# NDUFAF2 – Uncharacterized protein, Gallus gallus

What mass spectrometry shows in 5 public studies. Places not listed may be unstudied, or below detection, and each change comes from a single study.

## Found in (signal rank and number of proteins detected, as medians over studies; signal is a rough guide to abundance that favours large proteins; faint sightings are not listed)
chondrogenic micromass culture | no. 2100 of 5900 (1 study)
DT40 cells | no. 2500 of 6100 (1 study)
midbrain | no. 2700 of 5800 (1 study)
brain | no. 3300 of 6300 (1 study)

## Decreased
day 15 vs day 1 of chondrogenic culture — chondrogenic micromass cultures from chicken embryonic limb bud chondroprogenitor cells — 2× (n=3)
day 6 vs day 1 of chondrogenic culture — chondrogenic micromass cultures from chicken embryonic limb bud chondroprogenitor cells — 4.8× (n=3)

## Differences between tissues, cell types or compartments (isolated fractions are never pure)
migrasomes (trypsin) vs cell body — Gallus gallus embryo cells — 3.4× higher (n=2)